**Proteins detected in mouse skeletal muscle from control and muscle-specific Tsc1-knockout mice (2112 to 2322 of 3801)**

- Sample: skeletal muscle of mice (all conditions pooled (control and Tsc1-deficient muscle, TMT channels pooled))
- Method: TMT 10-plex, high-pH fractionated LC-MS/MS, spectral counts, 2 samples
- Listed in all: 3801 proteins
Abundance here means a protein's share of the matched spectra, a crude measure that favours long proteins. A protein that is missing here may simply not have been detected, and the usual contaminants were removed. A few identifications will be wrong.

| gene | description | abundance (ppm) |
| --- | --- | --- |
| Srrt | Serrate RNA effector molecule homolog | 56 |
| Paip1 | Polyadenylate-binding protein-interacting protein 1 | 56 |
| Btf3l4 | Transcription factor BTF3 homolog 4 | 56 |
| Plbd2 | Putative phospholipase B-like 2 | 56 |
| Mrps6 | Small ribosomal subunit protein bS6m | 56 |
| Rab35 | Ras-related protein Rab-35 | 56 |
| Pir | Pirin | 56 |
| Eln | Elastin | 56 |
| Srpk3 | SRSF protein kinase 3 | 56 |
| Crot | Peroxisomal carnitine O-octanoyltransferase | 56 |
| Git1 | ARF GTPase-activating protein GIT1 | 56 |
| Dpep1 | Dipeptidase 1 | 56 |
| Mark2 | Serine/threonine-protein kinase MARK2 | 56 |
| Arhgef10l | Rho guanine nucleotide exchange factor 10-like protein | 56 |
| Aspscr1 | Tether containing UBX domain for GLUT4 | 56 |
| Mospd1 | Motile sperm domain-containing protein 1 | 56 |
| Slc25a46 | Mitochondrial outer membrane protein SLC25A46 | 56 |
| Drg1 | Developmentally-regulated GTP-binding protein 1 | 56 |
| Pik3r1 | Phosphatidylinositol 3-kinase regulatory subunit alpha | 56 |
| Armc6 | Armadillo repeat-containing protein 6 | 56 |
| Pfdn1 | Prefoldin subunit 1 | 56 |
| Stbd1 | Starch-binding domain-containing protein 1 | 56 |
| Tppp | Tubulin polymerization-promoting protein | 56 |
| Cstb | Cystatin-B | 56 |
| Vps36 | Vacuolar protein-sorting-associated protein 36 | 56 |
| Mix23 | Protein MIX23 | 56 |
| Mrpl17 | Large ribosomal subunit protein bL17m | 56 |
| Scn4a | Sodium channel protein type 4 subunit alpha | 56 |
| Pecam1 | Platelet endothelial cell adhesion molecule | 56 |
| Pdcd6 | Programmed cell death protein 6 | 56 |
| Mrpl14 | Large ribosomal subunit protein uL14m | 56 |
| Rwdd1 | RWD domain-containing protein 1 | 56 |
| Arih2 | E3 ubiquitin-protein ligase ARIH2 | 56 |
| Gnb2 | Guanine nucleotide-binding protein G(I)/G(S)/G(T) subunit beta-2 | 56 |
| Fdx1 | Adrenodoxin, mitochondrial | 56 |
| Emc7 | Endoplasmic reticulum membrane protein complex subunit 7 | 56 |
| Eif2b1 | Translation initiation factor eIF2B subunit alpha | 56 |
| Gmppa | Mannose-1-phosphate guanylyltransferase regulatory subunit alpha | 56 |
| Impa2 | Inositol monophosphatase 2 | 56 |
| Emp2 | Epithelial membrane protein 2 | 56 |
| Ube2d3 | Ubiquitin-conjugating enzyme E2 D3 | 56 |
| Epx | Eosinophil peroxidase | 56 |
| Serping1 | Plasma protease C1 inhibitor | 56 |
| Trmt10c | tRNA methyltransferase 10 homolog C | 56 |
| Nras | GTPase NRas | 56 |
| Cyfip1 | Cytoplasmic FMR1-interacting protein 1 | 56 |
| Cacybp | Calcyclin-binding protein | 56 |
| Gnaq | Guanine nucleotide-binding protein G(q) subunit alpha | 56 |
| Npepl1 | Probable aminopeptidase NPEPL1 | 56 |
| Egln1 | Egl nine homolog 1 | 56 |
| Pde2a | cGMP-dependent 3',5'-cyclic phosphodiesterase | 56 |
| Rufy1 | RUN and FYVE domain-containing protein 1 | 56 |
| Clptm1 | Putative lipid scramblase CLPTM1 | 56 |
| Opa3 | Optic atrophy 3 protein homolog | 56 |
| Atg3 | Ubiquitin-like-conjugating enzyme ATG3 | 56 |
| Ptma | Prothymosin alpha | 56 |
| Stxbp3 | Syntaxin-binding protein 3 | 56 |
| Hmbs | Porphobilinogen deaminase | 56 |
| Acad11 | Acyl-CoA dehydrogenase family member 11 | 56 |
| Chchd2 | Coiled-coil-helix-coiled-coil-helix domain-containing protein 2 | 56 |
| Ptbp1 | Polypyrimidine tract-binding protein 1 | 56 |
| Lrrc57 | Leucine-rich repeat-containing protein 57 | 56 |
| Tollip | Toll-interacting protein | 56 |
| Bola3 | BolA-like protein 3 | 56 |
| Smarcc2 | SWI/SNF complex subunit SMARCC2 | 56 |
| Pip4k2b | Phosphatidylinositol 5-phosphate 4-kinase type-2 beta | 56 |
| Sec61a1 | Protein transport protein Sec61 subunit alpha isoform 1 | 56 |
| Nxf1 | Nuclear RNA export factor 1 | 56 |
| Serpina1b | Alpha-1-antitrypsin 1-2 | 56 |
| Usp2 | Ubiquitin carboxyl-terminal hydrolase 2 | 56 |
| Ppp3r1 | Calcineurin subunit B type 1 | 56 |
| Ralb | Ras-related protein Ral-B | 56 |
| Nudt8 | Mitochondrial coenzyme A diphosphatase NUDT8 | 56 |
| Gmfb | Glia maturation factor beta | 56 |
| Dctn3 | Dynactin subunit 3 | 56 |
| Exoc5 | Exocyst complex component 5 | 56 |
| Mcpt4 | Mast cell protease 4 | 56 |
| Lgmn | Legumain | 56 |
| Uba2 | SUMO-activating enzyme subunit 2 | 56 |
| Pgrmc2 | Membrane-associated progesterone receptor component 2 | 56 |
| Galt | Galactose-1-phosphate uridylyltransferase | 56 |
| Rtn3 | Reticulon-3 | 56 |
| Eif1b | Eukaryotic translation initiation factor 1b | 56 |
| Pcnp | PEST proteolytic signal-containing nuclear protein | 56 |
| Hbs1l | HBS1-like protein | 56 |
| Mrpl27 | Large ribosomal subunit protein bL27m | 56 |
| Etfrf1 | Electron transfer flavoprotein regulatory factor 1 | 56 |
| Slc12a2 | Solute carrier family 12 member 2 | 56 |
| Jup | Junction plakoglobin | 55 |
| Agbl1 | Cytosolic carboxypeptidase 4 | 55 |
| Mrpl3 | Large ribosomal subunit protein uL3m | 55 |
| Hypk | Huntingtin-interacting protein K | 52 |
| Snx12 | Sorting nexin-12 | 51 |
| Txlna | Alpha-taxilin | 51 |
| Erlin2 | Erlin-2 | 51 |
| Ngly1 | Peptide-N(4)-(N-acetyl-beta-glucosaminyl)asparagine amidase | 51 |
| Itgav | Integrin alpha-V | 51 |
| Adipoq | Adiponectin | 51 |
| Trim16 | Tripartite motif-containing protein 16 | 51 |
| Acot7 | Cytosolic acyl coenzyme A thioester hydrolase | 51 |
| Palm | Paralemmin-1 | 51 |
| Emc2 | ER membrane protein complex subunit 2 | 51 |
| Emd | Emerin | 51 |
| Ppm1g | Protein phosphatase 1G | 51 |
| Emc8 | ER membrane protein complex subunit 8 | 51 |
| Vps16 | Vacuolar protein sorting-associated protein 16 homolog | 51 |
| Lman2 | Vesicular integral-membrane protein VIP36 | 51 |
| Naprt | Nicotinate phosphoribosyltransferase | 51 |
| Cd163 | Scavenger receptor cysteine-rich type 1 protein M130 | 51 |
| Ik | Protein Red | 51 |
| Asb10 | Ankyrin repeat and SOCS box protein 10 | 51 |
| Dek | Protein DEK | 51 |
| Rab5c | Ras-related protein Rab-5C | 51 |
| Cdc5l | Cell division cycle 5-like protein | 51 |
| Nop56 | Nucleolar protein 56 | 51 |
| Inpp4b | Type II inositol 3,4-bisphosphate 4-phosphatase | 51 |
| Tns2 | Tensin-2 | 51 |
| Ndufaf5 | Arginine-hydroxylase NDUFAF5, mitochondrial | 51 |
| Ap3d1 | AP-3 complex subunit delta-1 | 51 |
| Thrap3 | Thyroid hormone receptor-associated protein 3 | 51 |
| Csnk2b | Casein kinase II subunit beta | 51 |
| Tbcc | Tubulin-specific chaperone C | 51 |
| Cd38 | ADP-ribosyl cyclase/cyclic ADP-ribose hydrolase 1 | 51 |
| S100a1 | Protein S100-A1 | 51 |
| Atp6v1d | V-type proton ATPase subunit D | 51 |
| Slc16a3 | Monocarboxylate transporter 4 | 51 |
| Gstm7 | Glutathione S-transferase Mu 7 | 51 |
| Abcb1a | ATP-dependent translocase ABCB1 | 51 |
| Arpc1b | Actin-related protein 2/3 complex subunit 1B | 51 |
| Galk1 | Galactokinase | 51 |
| Prorsd1 | Prolyl-tRNA synthetase associated domain-containing protein 1 | 51 |
| Cd9 | CD9 antigen | 51 |
| Abhd12 | Lysophosphatidylserine lipase ABHD12 | 51 |
| Retreg1 | Reticulophagy regulator 1 | 51 |
| Vta1 | Vacuolar protein sorting-associated protein VTA1 homolog | 51 |
| Ttc19 | Tetratricopeptide repeat protein 19, mitochondrial | 51 |
| Rraga | Ras-related GTP-binding protein A | 51 |
| Rcn1 | Reticulocalbin-1 | 51 |
| Fau | Ubiquitin-like FUBI-ribosomal protein eS30 fusion protein | 51 |
| Nudt3 | Diphosphoinositol polyphosphate phosphohydrolase 1 | 51 |
| Bag1 | BAG family molecular chaperone regulator 1 | 51 |
| Mtco1 | Cytochrome c oxidase subunit 1 | 51 |
| F2 | Prothrombin | 51 |
| Lamtor3 | Ragulator complex protein LAMTOR3 | 51 |
| Erh | Enhancer of rudimentary homolog | 51 |
| Dap | Death-associated protein 1 | 51 |
| Lactb | Serine beta-lactamase-like protein LACTB, mitochondrial | 51 |
| Ptrhd1 | Putative peptidyl-tRNA hydrolase PTRHD1 | 51 |
| Stx4 | Syntaxin-4 | 51 |
| Col18a1 | Collagen alpha-1(XVIII) chain | 51 |
| Lima1 | LIM domain and actin-binding protein 1 | 51 |
| Zng1 | Zinc-regulated GTPase metalloprotein activator 1 | 51 |
| U2af2 | Splicing factor U2AF 65 kDa subunit | 51 |
| Eif2b4 | Translation initiation factor eIF2B subunit delta | 51 |
| Pde4dip | Myomegalin | 51 |
| Arpc5l | Actin-related protein 2/3 complex subunit 5-like protein | 51 |
| Larp4b | La-related protein 4B | 51 |
| Dnajc19 | Mitochondrial import inner membrane translocase subunit TIM14 | 51 |
| Smtnl2 | Smoothelin-like protein 2 | 51 |
| Slc30a9 | Proton-coupled zinc antiporter SLC30A9, mitochondrial | 51 |
| Sult1a1 | Sulfotransferase 1A1 | 51 |
| Ugdh | UDP-glucose 6-dehydrogenase | 51 |
| Selenof | Selenoprotein F | 51 |
| Lclat1 | Lysocardiolipin acyltransferase 1 | 51 |
| Pkia | cAMP-dependent protein kinase inhibitor alpha | 51 |
| Selenop | Selenoprotein P | 51 |
| Sun1 | SUN domain-containing protein 1 | 51 |
| Gls | Glutaminase kidney isoform, mitochondrial | 51 |
| Rdh13 | Retinol dehydrogenase 13 | 51 |
| Caskin2 | Caskin-2 | 51 |
| Dpm1 | Dolichol-phosphate mannosyltransferase subunit 1 | 51 |
| Slc41a3 | Solute carrier family 41 member 3 | 51 |
| Usp7 | Ubiquitin carboxyl-terminal hydrolase 7 | 51 |
| Fitm1 | Fat storage-inducing transmembrane protein 1 | 51 |
| Nckap1 | Nck-associated protein 1 | 51 |
| Rap1a | Ras-related protein Rap-1A | 51 |
| Sdhd | Succinate dehydrogenase [ubiquinone] cytochrome b small subunit, mitochondrial | 51 |
| Htatsf1 | 17S U2 SnRNP complex component HTATSF1 | 51 |
| Ssr1 | Translocon-associated protein subunit alpha | 51 |
| Ppm1f | Protein phosphatase 1F | 51 |
| Vps25 | Vacuolar protein-sorting-associated protein 25 | 51 |
| Prnp | Major prion protein | 51 |
| Eif3m | Eukaryotic translation initiation factor 3 subunit M | 51 |
| Mrps18b | Small ribosomal subunit protein mS40 | 51 |
| Nt5dc3 | 5'-nucleotidase domain-containing protein 3 | 51 |
| Inhca | Inhibitor of carbonic anhydrase | 51 |
| Gsk3a | Glycogen synthase kinase-3 alpha | 51 |
| Iba57 | Iron-sulfur cluster assembly factor IBA57, mitochondrial | 51 |
| Abcb6 | ATP-binding cassette sub-family B member 6 | 51 |
| Hnrnpdl | Heterogeneous nuclear ribonucleoprotein D-like | 51 |
| Ndufaf3 | NADH dehydrogenase [ubiquinone] 1 alpha subcomplex assembly factor 3 | 51 |
| Nhlrc2 | NHL repeat-containing protein 2 | 51 |
| Gba1 | Lysosomal acid glucosylceramidase | 51 |
| Prkaa1 | 5'-AMP-activated protein kinase catalytic subunit alpha-1 | 51 |
| Cnot1 | CCR4-NOT transcription complex subunit 1 | 51 |
| Oxsm | 3-oxoacyl-[acyl-carrier-protein] synthase, mitochondrial | 51 |
| Fcho2 | F-BAR domain only protein 2 | 51 |
| Raly | RNA-binding protein Raly | 51 |
| Mat2b | Methionine adenosyltransferase 2 subunit beta | 51 |
| Coasy | Bifunctional coenzyme A synthase | 51 |
| Usp10 | Ubiquitin carboxyl-terminal hydrolase 10 | 47 |
| Rnf114 | E3 ubiquitin-protein ligase RNF114 | 47 |
| Ppp6r1 | Serine/threonine-protein phosphatase 6 regulatory subunit 1 | 47 |
| Pck2 | Phosphoenolpyruvate carboxykinase [GTP], mitochondrial | 47 |
| Arhgap10 | Rho GTPase-activating protein 10 | 47 |
| Mrps15 | Small ribosomal subunit protein uS15m | 47 |
| Plpp3 | Phospholipid phosphatase 3 | 47 |
| Cald1 | Caldesmon 1 | 47 |
| Myh13 | Myosin, heavy polypeptide 13, skeletal muscle | 47 |
| Ablim3 | Actin-binding LIM protein 3 | 47 |
| Plin2 | Perilipin-2 | 47 |